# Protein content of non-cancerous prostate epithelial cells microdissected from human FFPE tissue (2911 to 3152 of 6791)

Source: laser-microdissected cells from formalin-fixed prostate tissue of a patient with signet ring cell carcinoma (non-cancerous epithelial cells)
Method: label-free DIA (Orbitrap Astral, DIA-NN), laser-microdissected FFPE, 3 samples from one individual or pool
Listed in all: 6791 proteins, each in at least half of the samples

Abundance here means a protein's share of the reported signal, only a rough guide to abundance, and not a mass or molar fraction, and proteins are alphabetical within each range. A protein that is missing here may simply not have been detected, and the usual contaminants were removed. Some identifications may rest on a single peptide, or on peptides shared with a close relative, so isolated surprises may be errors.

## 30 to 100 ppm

| symbol | protein id | protein |
| --- | --- | --- |
| AARSD1 | Q9BTE6 | Alanyl-tRNA editing protein Aarsd1 |
| AASDHPPT | Q9NRN7 | L-aminoadipate-semialdehyde dehydrogenase-phosphopantetheinyl transferase |
| ABCC1 | P33527 | Multidrug resistance-associated protein 1 |
| ABI1 | Q8IZP0 | Abl interactor 1 |
| ACSS2 | Q9NR19 | Acetyl-coenzyme A synthetase, cytoplasmic |
| AGFG1 | P52594 | Arf-GAP domain and FG repeat-containing protein 1 |
| AGT | P01019 | Angiotensinogen |
| AHCYL2 | Q96HN2 | Adenosylhomocysteinase 3 |
| AKAP8L | Q9ULX6 | A-kinase anchor protein 8-like |
| AKT1 | P31749 | RAC-alpha serine/threonine-protein kinase |
| ALG11 | Q2TAA5 | GDP-Man:Man(3)GlcNAc(2)-PP-Dol alpha-1,2-mannosyltransferase |
| AP1G2 | O75843 | AP-1 complex subunit gamma-like 2 |
| ARFGEF1 | Q9Y6D6 | Brefeldin A-inhibited guanine nucleotide-exchange protein 1 |
| ARHGEF1 | Q92888 | Rho guanine nucleotide exchange factor 1 |
| ARHGEF12 | Q9NZN5 | Rho guanine nucleotide exchange factor 12 |
| ARHGEF5 | Q12774 | Rho guanine nucleotide exchange factor 5 |
| ARHGEF7 | Q14155 | Rho guanine nucleotide exchange factor 7 |
| ATP8B1 | O43520 | Phospholipid-transporting ATPase IC |
| BACC1 | Q8IXM2 | BPTF-associated chromatin complex component 1 |
| BAG2 | O95816 | BAG family molecular chaperone regulator 2 |
| C9 | P02748 | Complement component C9 |
| CABP7 | Q86V35 | Calcium-binding protein 7 |
| CADM1 | Q9BY67 | Cell adhesion molecule 1 |
| CASP3 | P42574 | Caspase-3 |
| CAVIN2 | O95810 | Caveolae-associated protein 2 |
| CC2D1A | Q6P1N0 | Coiled-coil and C2 domain-containing protein 1A |
| CCDC12 | Q8WUD4 | Coiled-coil domain-containing protein 12 |
| CCDC18 | Q5T9S5 | Coiled-coil domain-containing protein 18 |
| CCDC22 | O60826 | Coiled-coil domain-containing protein 22 |
| CCDC9 | Q9Y3X0 | Coiled-coil domain-containing protein 9 |
| CDC42EP4 | Q9H3Q1 | Cdc42 effector protein 4 |
| CDH17 | Q12864 | Cadherin-17 |
| CHMP5 | Q9NZZ3 | Charged multivesicular body protein 5 |
| CLASP1 | Q7Z460 | CLIP-associating protein 1 |
| COPS8 | Q99627 | COP9 signalosome complex subunit 8 |
| CP | P00450 | Ceruloplasmin |
| CRTAP | O75718 | Cartilage-associated protein |
| CSAD | Q9Y600 | Cysteine sulfinic acid decarboxylase |
| CTNNBL1 | Q8WYA6 | Beta-catenin-like protein 1 |
| CTSA | P10619 | Lysosomal protective protein |
| CTSC | P53634 | Dipeptidyl peptidase 1 |
| CWF19L1 | Q69YN2 | CWF19-like protein 1 |
| CXADR | P78310 | Coxsackievirus and adenovirus receptor |
| DAG1 | Q14118 | Dystroglycan 1 |
| DARS2 | Q6PI48 | Aspartate--tRNA ligase, mitochondrial |
| DDR1 | Q08345 | Epithelial discoidin domain-containing receptor 1 |
| DDX27 | Q96GQ7 | Probable ATP-dependent RNA helicase DDX27 |
| DENND4A | Q7Z401 | C-myc promoter-binding protein |
| DFFA | O00273 | DNA fragmentation factor subunit alpha |
| DHRS13 | Q6UX07 | Dehydrogenase/reductase SDR family member 13 |
| DHTKD1 | Q96HY7 | 2-oxoadipate dehydrogenase complex component E1 |
| DIP2B | Q9P265 | Disco-interacting protein 2 homolog B |
| DOCK5 | Q9H7D0 | Dedicator of cytokinesis protein 5 |
| EEF2K | O00418 | Eukaryotic elongation factor 2 kinase |
| EIF2AK2 | P19525 | Interferon-induced, double-stranded RNA-activated protein kinase |
| EMC3 | Q9P0I2 | ER membrane protein complex subunit 3 |
| ENDOG | Q14249 | Endonuclease G, mitochondrial |
| ENOSF1 | Q7L5Y1 | Mitochondrial enolase superfamily member 1 |
| ENPP3 | O14638 | Ectonucleotide pyrophosphatase/phosphodiesterase family member 3 |
| EPM2AIP1 | Q7L775 | EPM2A-interacting protein 1 |
| EVPL | Q92817 | Envoplakin |
| EXOC1 | Q9NV70 | Exocyst complex component 1 |
| EXOC2 | Q96KP1 | Exocyst complex component 2 |
| EXOC7 | Q9UPT5 | Exocyst complex component 7 |
| EXOSC10 | Q01780 | Exosome complex component 10 |
| FAM50A | Q14320 | Protein FAM50A |
| FAM91A1 | Q658Y4 | Protein FAM91A1 |
| FBLIM1 | Q8WUP2 | Filamin-binding LIM protein 1 |
| FGA | P02671 | Fibrinogen alpha chain |
| FNBP1L | Q5T0N5 | Formin-binding protein 1-like |
| FPGT | O14772 | Fucose-1-phosphate guanylyltransferase |
| FSCN1 | Q16658 | Fascin |
| GABPA | Q06546 | GA-binding protein alpha chain |
| GALNT1 | Q10472 | Polypeptide N-acetylgalactosaminyltransferase 1 |
| GGCX | P38435 | Vitamin K-dependent gamma-carboxylase |
| GNB1 | P62873 | Guanine nucleotide-binding protein G(I)/G(S)/G(T) subunit beta-1 |
| GOSR1 | O95249 | Golgi SNAP receptor complex member 1 |
| GRIN2A | Q12879 | Glutamate receptor ionotropic, NMDA 2A |
| GTF3C2 | Q8WUA4 | General transcription factor 3C polypeptide 2 |
| HDGFL2 | Q7Z4V5 | Hepatoma-derived growth factor-related protein 2 |
| HDGFL3 | Q9Y3E1 | Hepatoma-derived growth factor-related protein 3 |
| HDHD2 | Q9H0R4 | Haloacid dehalogenase-like hydrolase domain-containing protein 2 |
| HOOK1 | Q9UJC3 | Protein Hook homolog 1 |
| HSD11B2 | P80365 | 11-beta-hydroxysteroid dehydrogenase type 2 |
| IDH3B | O43837 | Isocitrate dehydrogenase [NAD] subunit beta, mitochondrial |
| IRF3 | Q14653 | Interferon regulatory factor 3 |
| KEAP1 | Q14145 | Kelch-like ECH-associated protein 1 |
| KLC1 | Q07866 | Kinesin light chain 1 |
| KRR1 | Q13601 | KRR1 small subunit processome component homolog |
| LAMB1 | P07942 | Laminin subunit beta-1 |
| LARP4B | Q92615 | La-related protein 4B |
| LPCAT3 | Q6P1A2 | Lysophospholipid acyltransferase 5 |
| LRSAM1 | Q6UWE0 | E3 ubiquitin-protein ligase LRSAM1 |
| LTBP2 | Q14767 | Latent-transforming growth factor beta-binding protein 2 |
| MACF1 | Q9UPN3 | Microtubule-actin cross-linking factor 1, isoforms 1/2/3/4/5 |
| MAD1L1 | Q9Y6D9 | Mitotic spindle assembly checkpoint protein MAD1 |
| MCU | Q8NE86 | Calcium uniporter protein, mitochondrial |
| MOCS3 | O95396 | Adenylyltransferase and sulfurtransferase MOCS3 |
| MON2 | Q7Z3U7 | Protein MON2 homolog |
| MOV10 | Q9HCE1 | Helicase MOV-10 |
| MPG | P29372 | DNA-3-methyladenine glycosylase |
| MROH1 | Q8NDA8 | Maestro heat-like repeat-containing protein family member 1 |
| MRPL28 | Q13084 | Large ribosomal subunit protein bL28m |
| MRPL44 | Q9H9J2 | Large ribosomal subunit protein mL44 |
| MRPL53 | Q96EL3 | Large ribosomal subunit protein mL53 |
| MRPL54 | Q6P161 | Large ribosomal subunit protein mL54 |
| MTHFD1L | Q6UB35 | Monofunctional C1-tetrahydrofolate synthase, mitochondrial |
| MTPAP | Q9NVV4 | Poly(A) RNA polymerase, mitochondrial |
| N4BP2L2 | Q92802 | NEDD4-binding protein 2-like 2 |
| NACC1 | Q96RE7 | Nucleus accumbens-associated protein 1 |
| NAT10 | Q9H0A0 | RNA cytidine acetyltransferase |
| NDUFAF4 | Q9P032 | NADH dehydrogenase [ubiquinone] 1 alpha subcomplex assembly factor 4 |
| NDUFB6 | O95139 | NADH dehydrogenase [ubiquinone] 1 beta subcomplex subunit 6 |
| NELFCD | Q8IXH7 | Negative elongation factor C/D |
| NIF3L1 | Q9GZT8 | NIF3-like protein 1 |
| NIPBL | Q6KC79 | Nipped-B-like protein |
| NLN | Q9BYT8 | Neurolysin, mitochondrial |
| NMES1 | Q9C002 | Normal mucosa of esophagus-specific gene 1 protein |
| NOC3L | Q8WTT2 | Nucleolar complex protein 3 homolog |
| NQO2 | P16083 | Ribosyldihydronicotinamide dehydrogenase [quinone] |
| NRDC | O43847 | Nardilysin |
| NT5C2 | P49902 | Cytosolic purine 5'-nucleotidase |
| NUDT4B/NUDT4 | A0A024RBG1 | Diphosphoinositol polyphosphate phosphohydrolase NUDT4B |
| OXR1 | Q8N573 | Oxidation resistance protein 1 |
| PAK1 | Q13153 | Serine/threonine-protein kinase PAK 1 |
| PALLD | Q8WX93 | Palladin |
| PANK4 | Q9NVE7 | 4'-phosphopantetheine phosphatase |
| PAPOLA | P51003 | Poly(A) polymerase alpha |
| PCTP | Q9UKL6 | Phosphatidylcholine transfer protein |
| PDLIM4 | P50479 | PDZ and LIM domain protein 4 |
| PELP1 | Q8IZL8 | Proline-, glutamic acid- and leucine-rich protein 1 |
| PEX1 | O43933 | Peroxisomal ATPase PEX1 |
| PFDN5 | Q99471 | Prefoldin subunit 5 |
| PHF6 | Q8IWS0 | PHD finger protein 6 |
| PIGS | Q96S52 | GPI-anchor transamidase component PIGS |
| PIGX | Q8TBF5 | GPI alpha-1,4-mannosyltransferase I, stabilizing subunit |
| PIH1D1 | Q9NWS0 | PIH1 domain-containing protein 1 |
| PLA2G4D | Q86XP0 | Cytosolic phospholipase A2 delta |
| PLCD1 | P51178 | 1-phosphatidylinositol 4,5-bisphosphate phosphodiesterase delta-1 |
| PLS1 | Q14651 | Plastin-1 |
| PNMT | P11086 | Phenylethanolamine N-methyltransferase |
| POFUT1 | Q9H488 | GDP-fucose protein O-fucosyltransferase 1 |
| POLD1 | P28340 | DNA polymerase delta catalytic subunit |
| POLDIP3 | Q9BY77 | Polymerase delta-interacting protein 3 |
| POLR2K | P53803 | DNA-directed RNA polymerases I, II, and III subunit RPABC4 |
| PPM1H | Q9ULR3 | Protein phosphatase 1H |
| PPP1CC | P36873 | Serine/threonine-protein phosphatase PP1-gamma catalytic subunit |
| PPP1R2 | P41236 | Protein phosphatase inhibitor 2 |
| PPP1R21 | Q6ZMI0 | Protein phosphatase 1 regulatory subunit 21 |
| PPP4C | P60510 | Serine/threonine-protein phosphatase 4 catalytic subunit |
| PRDM15 | P57071 | PR domain zinc finger protein 15 |
| PRKACB | P22694 | cAMP-dependent protein kinase catalytic subunit beta |
| PRUNE1 | Q86TP1 | Exopolyphosphatase PRUNE1 |
| PSME3IP1 | Q9GZU8 | PSME3-interacting protein |
| PTGR3 | Q8N4Q0 | Prostaglandin reductase 3 |
| PTK2 | Q05397 | Focal adhesion kinase 1 |
| PTPN1 | P18031 | Tyrosine-protein phosphatase non-receptor type 1 |
| PTPRA | P18433 | Receptor-type tyrosine-protein phosphatase alpha |
| PTPRF | P10586 | Receptor-type tyrosine-protein phosphatase F |
| Q6ZSR9 | Q6ZSR9 | Uncharacterized protein FLJ45252 |
| RAB29 | O14966 | Ras-related protein Rab-7L1 |
| RAB9A | P51151 | Ras-related protein Rab-9A |
| RAP1GDS1 | P52306 | Rap1 GTPase-GDP dissociation stimulator 1 |
| RBM10 | P98175 | RNA-binding protein 10 |
| RBM15 | Q96T37 | RNA-binding protein 15 |
| RBMXL1 | Q96E39 | RNA binding motif protein, X-linked-like-1 |
| RBP1 | P09455 | Retinol-binding protein 1 |
| RCOR3 | Q9P2K3 | REST corepressor 3 |
| RDH16 | O75452 | Retinol dehydrogenase 16 |
| RHOB | P62745 | Rho-related GTP-binding protein RhoB |
| RNASEH2C | Q8TDP1 | Ribonuclease H2 subunit C |
| RNF20 | Q5VTR2 | E3 ubiquitin-protein ligase BRE1A |
| ROCK2 | O75116 | Rho-associated protein kinase 2 |
| RRAGA | Q7L523 | Ras-related GTP-binding protein A |
| RTF1 | Q92541 | RNA polymerase-associated protein RTF1 homolog |
| SDR39U1 | Q9NRG7 | Epimerase family protein SDR39U1 |
| SEC24B | O95487 | Protein transport protein Sec24B |
| SERPINF1 | P36955 | Pigment epithelium-derived factor |
| SERPINH1 | P50454 | Serpin H1 |
| SETD7 | Q8WTS6 | Histone-lysine N-methyltransferase SETD7 |
| SHC1 | P29353 | SHC-transforming protein 1 |
| SI | P14410 | Sucrase-isomaltase, intestinal |
| SIL1 | Q9H173 | Nucleotide exchange factor SIL1 |
| SIRT5 | Q9NXA8 | NAD-dependent protein deacylase sirtuin-5, mitochondrial |
| SLAIN2 | Q9P270 | SLAIN motif-containing protein 2 |
| SLC39A6 | Q13433 | Zinc transporter ZIP6 |
| SLK | Q9H2G2 | STE20-like serine/threonine-protein kinase |
| SLMAP | Q14BN4 | Sarcolemmal membrane-associated protein |
| SLTM | Q9NWH9 | SAFB-like transcription modulator |
| SMAD2 | Q15796 | Mothers against decapentaplegic homolog 2 |
| SMCHD1 | A6NHR9 | Structural maintenance of chromosomes flexible hinge domain-containing protein 1 |
| SMYD5 | Q6GMV2 | Protein-lysine N-trimethyltransferase SMYD5 |
| SNAP29 | O95721 | Synaptosomal-associated protein 29 |
| SNX15 | Q9NRS6 | Sorting nexin-15 |
| SPATS2L | Q9NUQ6 | SPATS2-like protein |
| SPTB | P11277 | Spectrin beta chain, erythrocytic |
| SS18 | Q15532 | Protein SSXT |
| STAT5B | P51692 | Signal transducer and activator of transcription 5B |
| STAU1 | O95793 | Double-stranded RNA-binding protein Staufen homolog 1 |
| STEAP4 | Q687X5 | Metalloreductase STEAP4 |
| STRN | O43815 | Striatin |
| STX5 | Q13190 | Syntaxin-5 |
| STXBP1 | P61764 | Syntaxin-binding protein 1 |
| STXBP5 | Q5T5C0 | Syntaxin-binding protein 5 |
| SYAP1 | Q96A49 | Synapse-associated protein 1 |
| SYTL4 | Q96C24 | Synaptotagmin-like protein 4 |
| TACC2 | O95359 | Transforming acidic coiled-coil-containing protein 2 |
| TACO1 | Q9BSH4 | Translational activator of cytochrome c oxidase 1 |
| TFIP11 | Q9UBB9 | Tuftelin-interacting protein 11 |
| TFRC | P02786 | Transferrin receptor protein 1 |
| THOP1 | P52888 | Thimet oligopeptidase |
| TIMM8A | O60220 | Mitochondrial import inner membrane translocase subunit Tim8 A |
| TIPRL | O75663 | TIP41-like protein |
| TMBIM6 | P55061 | Bax inhibitor 1 |
| TMPRSS2 | O15393 | Transmembrane protease serine 2 |
| TMUB1 | Q9BVT8 | Transmembrane and ubiquitin-like domain-containing protein 1 |
| TNRC18 | O15417 | Trinucleotide repeat-containing gene 18 protein |
| TOMM22 | Q9NS69 | Mitochondrial import receptor subunit TOM22 homolog |
| TP53I3 | Q53FA7 | Quinone oxidoreductase PIG3 |
| TPD52L1 | Q16890 | Tumor protein D53 |
| TPMT | P51580 | Thiopurine S-methyltransferase |
| TPST2 | O60704 | Protein-tyrosine sulfotransferase 2 |
| TRADD | Q15628 | Tumor necrosis factor receptor type 1-associated DEATH domain protein |
| TRAPPC9 | Q96Q05 | Trafficking protein particle complex subunit 9 |
| TRIM4 | Q9C037 | E3 ubiquitin-protein ligase TRIM4 |
| TRIP12 | Q14669 | E3 ubiquitin-protein ligase TRIP12 |
| TRMT10C | Q7L0Y3 | tRNA methyltransferase 10 homolog C |
| TRMT112 | Q9UI30 | Multifunctional methyltransferase subunit TRM112-like protein |
| TUBGCP2 | Q9BSJ2 | Gamma-tubulin complex component 2 |
| UBA7 | P41226 | Ubiquitin-like modifier-activating enzyme 7 |
| UBAP2L | Q14157 | Ubiquitin-associated protein 2-like |
| UBL5 | Q9BZL1 | Ubiquitin-like protein 5 |
| UBLCP1 | Q8WVY7 | Ubiquitin-like domain-containing CTD phosphatase 1 |
| UNC119B | A6NIH7 | Protein unc-119 homolog B |
| VASP | P50552 | Vasodilator-stimulated phosphoprotein |
| VMA21 | Q3ZAQ7 | Vacuolar ATPase assembly integral membrane protein VMA21 |
| VPS26C | O14972 | Vacuolar protein sorting-associated protein 26C |
| WASL | O00401 | Actin nucleation-promoting factor WASL |
| WDR11 | Q9BZH6 | WD repeat-containing protein 11 |
| WDR81 | Q562E7 | WD repeat-containing protein 81 |
| XRCC1 | P18887 | DNA repair protein XRCC1 |
| ZW10 | O43264 | Centromere/kinetochore protein zw10 homolog |